**Fjoh_0112 (Phosphoglucomutase/phosphomannomutase alpha/beta/alpha domain I) in Flavobacterium johnsoniae**

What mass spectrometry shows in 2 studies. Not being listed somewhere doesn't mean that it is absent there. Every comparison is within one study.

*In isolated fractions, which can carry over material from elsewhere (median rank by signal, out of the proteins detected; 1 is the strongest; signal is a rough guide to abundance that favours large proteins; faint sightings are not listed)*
  cultured cells, soluble fraction — no. 260 of 2400 (1 study)
  cultured cells, culture medium — no. 310 of 1200 (1 study)
  cultured cells, membranes — no. 400 of 1700 (2 studies, 380 to 420)